**Danio rerio Cytochrome c oxidase subunit 4 (cox4i1)**

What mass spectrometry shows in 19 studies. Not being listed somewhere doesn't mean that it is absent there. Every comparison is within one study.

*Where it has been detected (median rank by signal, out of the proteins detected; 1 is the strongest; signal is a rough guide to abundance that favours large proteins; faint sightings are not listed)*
• larval trunk  #64 of 5700 (1 study)
• liver  #110 of 3000 (2 studies, 49 to 170)
• larva  #120 of 3700 (2 studies, 52 to 200)
• tectum and habenula  #59 of 720 (1 study)
• telencephalon  #75 of 700 (1 study)
• medulla oblongata  #82 of 580 (1 study)
• testis  #110 of 1100 (1 study)
• endothelial cells  #180 of 2000 (1 study)
• embryo  #230 of 2700 (4 studies, 160 to 720)
• sperm  #340 of 4700 (1 study)
• eye  #300 of 1700 (2 studies, 240 to 370)
• atrium  #610 of 5300 (1 study)
• PAC2 cells  #720 of 6400 (1 study)
• ventricle  #690 of 5000 (1 study)

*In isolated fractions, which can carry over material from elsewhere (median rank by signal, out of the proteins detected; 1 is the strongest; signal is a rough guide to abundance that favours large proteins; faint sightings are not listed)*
• skeletal muscle, mitochondria  #84 of 1100 (1 study)
• brain, myelin  #140 of 480 (1 study)
• retina photoreceptors, outer segments  #260 of 1000 (1 study)

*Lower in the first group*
• atria of adult zebrafish hearts; ttnaΔ9/Δ9 vs wild type: 1.7x (n=3)